A0A0D9RB91 (Transcription initiation factor IIF subunit alpha) in Chlorocebus sabaeus

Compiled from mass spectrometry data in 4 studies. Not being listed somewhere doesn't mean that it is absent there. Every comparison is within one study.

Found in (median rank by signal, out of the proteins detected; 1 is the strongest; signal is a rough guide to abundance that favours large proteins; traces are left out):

Vero E6 cells — #960 of 5100 (2 studies, 950 to 980)
COS-7 cells — #1700 of 7900 (1 study)
Vero E6 cells (Chlorocebus sabaeus with Severe acute respiratory syndrome coronavirus 2) — #1300 of 4400 (3 studies, 1000 to 2100)